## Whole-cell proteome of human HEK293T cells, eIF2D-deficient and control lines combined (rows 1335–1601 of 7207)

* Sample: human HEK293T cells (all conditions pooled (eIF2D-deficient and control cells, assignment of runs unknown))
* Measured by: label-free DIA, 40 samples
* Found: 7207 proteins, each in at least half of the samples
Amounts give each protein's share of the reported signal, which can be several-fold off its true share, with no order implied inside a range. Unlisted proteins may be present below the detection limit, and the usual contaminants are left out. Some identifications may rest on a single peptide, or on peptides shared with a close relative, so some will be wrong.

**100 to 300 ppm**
* ACOT2/ACOT1 [P49753]
* ALDOC [P09972]
* ASCC3 [Q8N3C0]
* ATP6V1E1 [P36543]
* BMS1 [Q14692]
* CADM1 [Q9BY67]
* CDC23 [Q9UJX2]
* CDKAL1 [Q5VV42]
* CDKN2A [P42771]
* CENPV [Q7Z7K6]
* CLINT1 [Q14677]
* CNPY2 [Q9Y2B0]
* COA3 [Q9Y2R0]
* COPG1 [Q9Y678]
* COPG2 [Q9UBF2]
* CPSF7 [Q8N684]
* CUL4A/CUL4B [Q13619]
* CYP51A1 [Q16850]
* DIAPH1 [O60610]
* DNMT3A [Q9Y6K1]
* DYNLRB1 [Q9NP97]
* EXOSC1 [Q9Y3B2]
* FDFT1 [P37268]
* FUNDC2 [Q9BWH2]
* GALK1 [P51570]
* GINS1 [Q14691]
* GNPDA1 [P46926]
* GOT1 [P17174]
* GYG1 [P46976]
* H2AX/H2AC21 [P16104]
* HMGCS1 [Q01581]
* HMOX1 [P09601]
* KIF5C/KIF5B/KIF5A [O60282]
* KPNA3/KPNA4 [O00505]
* LAP3 [P28838]
* MDC1 [Q14676]
* MRPS26 [Q9BYN8]
* MSH2 [P43246]
* MSN [P26038]
* MTAP [Q13126]
* MYO1C [O00159]
* NAE1 [Q13564]
* NCAPG [Q9BPX3]
* NCKAP1 [Q9Y2A7]
* NDUFA12 [Q9UI09]
* NLN [Q9BYT8]
* NUP107 [P57740]
* NUP37 [Q8NFH4]
* NUP58 [Q9BVL2]
* P4HA1 [P13674]
* PEF1 [Q9UBV8]
* PEPD [P12955]
* PITPNA [Q00169]
* POFUT1 [Q9H488]
* PPAN [Q9NQ55]
* PREB [Q9HCU5]
* PSME4 [Q14997]
* PUM1 [Q14671]
* RAD50 [Q92878]
* RAE1 [P78406]
* RANBP2 [P49792]
* RHOA [P61586]
* RIF1 [Q5UIP0]
* RPP38 [P78345]
* RTRAF [Q9Y224]
* SAMM50 [Q9Y512]
* SCRN2 [Q96FV2]
* SEPTIN7 [Q16181]
* SEPTIN9 [Q9UHD8]
* SNAP23 [O00161]
* SPTLC1 [O15269]
* SREK1 [Q8WXA9]
* STAU1 [O95793]
* THOC1 [Q96FV9]
* TIMM8B [Q9Y5J9]
* TMEM263 [Q8WUH6]
* TMX2 [Q9Y320]
* TOMM70 [O94826]
* TPM4 [P67936]
* UBA3 [Q8TBC4]
* UBE2Q1 [Q7Z7E8]
* UCK2 [Q9BZX2]
* UMPS [P11172]
* UQCRC1 [P31930]
* USO1 [O60763]
* USP10 [Q14694]
* XPO7 [Q9UIA9]
* ZNF638 [Q14966]

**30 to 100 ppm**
* ACAA2 [P42765]
* ACACA [Q13085]
* AFDN [P55196]
* AKR7A2 [O43488]
* ANXA7 [P20073]
* AP2A2/AP2A1 [O94973]
* ATP5F1D [P30049]
* ATP6V0A1 [Q93050]
* B4GAT1 [O43505]
* BAX [Q07812]
* BAZ1A [Q9NRL2]
* BCAS2 [O75934]
* BUB3 [O43684]
* CBS [P35520]
* CCDC124 [Q96CT7]
* CCDC47 [Q96A33]
* CDC26 [Q8NHZ8]
* CDC73 [Q6P1J9]
* CDIPT [O14735]
* CDK4 [P11802]
* CDK5RAP3 [Q96JB5]
* CDK6 [Q00534]
* CHAMP1 [Q96JM3]
* CIAPIN1 [Q6FI81]
* CKAP4 [Q07065]
* CLPTM1 [O96005]
* CLTA [P09496]
* CNN3 [Q15417]
* CNOT1 [A5YKK6]
* CSNK2B [P67870]
* CTNNA1 [P35221]
* CTPS2 [Q9NRF8]
* CUL2 [Q13617]
* CUTC [Q9NTM9]
* DDRGK1 [Q96HY6]
* DDX20 [Q9UHI6]
* DDX49 [Q9Y6V7]
* DHRS7 [Q9Y394]
* DHX16 [O60231]
* DNAJC2 [Q99543]
* DNAJC9 [Q8WXX5]
* DRG2 [P55039]
* DSP [P15924]
* ECPAS [Q5VYK3]
* EIF2B1 [Q14232]
* EIF3J [O75822]
* EMC1 [Q8N766]
* EXOSC4 [Q9NPD3]
* FAF1 [Q9UNN5]
* FAM3C [Q92520]
* FHOD1 [Q9Y613]
* FRG1 [Q14331]
* GADD45GIP1 [Q8TAE8]
* GALM [Q96C23]
* GALNT2 [Q10471]
* GAMT [Q14353]
* GCAT [O75600]
* GIPC1 [O14908]
* GMNN [O75496]
* GNA11/GNAQ [P29992]
* GNAI2 [P04899]
* GTF2F2 [P13984]
* GTF3C3 [Q9Y5Q9]
* GTPBP1 [O00178]
* HAX1 [O00165]
* HELLS [Q9NRZ9]
* HK2 [P52789]
* HP1BP3 [Q5SSJ5]
* HSPA14 [Q0VDF9]
* KIF11 [P52732]
* KIF5B [P33176]
* KTN1 [Q86UP2]
* KYAT3 [Q6YP21]
* LAMP1 [P11279]
* LARP4 [Q71RC2]
* LSM12 [Q3MHD2]
* LSM4 [Q9Y4Z0]
* MCRIP1 [C9JLW8]
* MGST3 [O14880]
* MPI [P34949]
* MRFAP1 [Q9Y605]
* MRPL19 [P49406]
* MRPL28 [Q13084]
* MRPL3 [P09001]
* MRPL34 [Q9BQ48]
* MRPL38 [Q96DV4]
* MRPL43 [Q8N983]
* MRPS15 [P82914]
* MRPS2 [Q9Y399]
* MRPS35 [P82673]
* MT-ND1 [P03886]
* MTPAP [Q9NVV4]
* MYG1 [Q9HB07]
* NCAPD2 [Q15021]
* NCLN [Q969V3]
* NEFM [P07197]
* NIPSNAP2 [O75323]
* NLE1 [Q9NVX2]
* NOC4L [Q9BVI4]
* NOL10 [Q9BSC4]
* NOMO1/NOMO2 [Q15155]
* NOP14 [P78316]
* NUP160 [Q12769]
* NUP188 [Q5SRE5]
* NUP85 [Q9BW27]
* NVL [O15381]
* OCRL [Q01968]
* ORC5 [O43913]
* PAIP1 [Q9H074]
* PALS2 [Q9NZW5]
* PCBD1 [P61457]
* PDCD10 [Q9BUL8]
* PDLIM5 [Q96HC4]
* PDLIM7 [Q9NR12]
* PELP1 [Q8IZL8]
* PFKP [Q01813]
* PGP [A6NDG6]
* PLK1 [P53350]
* POLR1D [P0DPB6]
* POLR1G [O15446]
* POLR2H [P52434]
* POP1 [Q99575]
* PPAT [Q06203]
* PPME1 [Q9Y570]
* PPP1R14B [Q96C90]
* PPP5C [P53041]
* PRCP [P42785]
* PSMD10 [O75832]
* PSMD13 [Q9UNM6]
* PUS7 [Q96PZ0]
* RAB18 [Q9NP72]
* RAB8A [P61006]
* RABIF [P47224]
* RBM10 [P98175]
* RBM17 [Q96I25]
* RIDA [P52758]
* SAE1 [Q9UBE0]
* SDAD1 [Q9NVU7]
* SEC31A [O94979]
* SEPTIN6/SEPTIN11 [Q14141]
* SERPINH1 [P50454]
* SH3BGRL [O75368]
* SLC12A2 [P55011]
* SLC25A1 [P53007]
* SLC4A1AP [Q9BWU0]
* SMARCE1 [Q969G3]
* SON [P18583]
* SRRM1 [Q8IYB3]
* STAT1 [P42224]
* STK26 [Q9P289]
* SUCLG1 [P53597]
* SUCLG2 [Q96I99]
* SUPT6H [Q7KZ85]
* SYNE2 [Q8WXH0]
* TECR [Q9NZ01]
* THOP1 [P52888]
* TK1 [P04183]
* TMEM205 [Q6UW68]
* TRIM24 [O15164]
* TRIM25 [Q14258]
* TSNAX [Q99598]
* TSR2 [Q969E8]
* TST [Q16762]
* TXLNA [P40222]
* TXNL4A [P83876]
* UBE3C [Q15386]
* UBL5 [Q9BZL1]
* UGGT1 [Q9NYU2]
* UNC45A [Q9H3U1]
* UQCRH [P07919]
* URB1 [O60287]
* USP5 [P45974]
* USP9X [Q93008]
* UTP6 [Q9NYH9]
* VTA1 [Q9NP79]
* WDFY1 [Q8IWB7]
* ZMYM4 [Q5VZL5]
* ZNF326 [Q5BKZ1]
* ZPR1 [O75312]